# Caenorhabditis elegans der-2 (Derlin-2) [Q21997]

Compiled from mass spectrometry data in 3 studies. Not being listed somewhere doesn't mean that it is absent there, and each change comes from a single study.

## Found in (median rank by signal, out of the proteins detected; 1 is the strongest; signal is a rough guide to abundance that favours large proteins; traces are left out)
- whole body; no. 1800 of 5500 (2 studies, 1200 to 2400)

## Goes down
- daf-2(e1370) vs wild type, both at day 15 of adulthood, in whole adult C. elegans worms: 2.1x (n=4)

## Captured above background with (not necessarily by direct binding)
- SUTU-7::TurboID pull-down vs rab-3 promoter TurboID control pull-down, in streptavidin pull-downs from whole-worm lysates of Caenorhabditis elegans: 7.5x (n=3)